**Uncharacterized protein (VIT_12s0035g01150), Vitis vinifera**

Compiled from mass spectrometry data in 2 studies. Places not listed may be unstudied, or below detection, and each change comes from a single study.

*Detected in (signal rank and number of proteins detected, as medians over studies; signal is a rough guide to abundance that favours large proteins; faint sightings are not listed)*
- berry mesocarp — rank 820 of 1400 (1 study)
- leaf petiole — rank 1500 of 3900 (1 study)
- leaf petiole (Vitis vinifera with Grapevine red blotch virus) — rank 1600 of 4000 (1 study)
- young leaf (Vitis vinifera with Grapevine red blotch virus) — rank 1600 of 2400 (1 study)

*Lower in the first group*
- post-veraison vs pre-veraison — berry mesocarp of Niagara Rosada grapevine — 1.7× (n=3)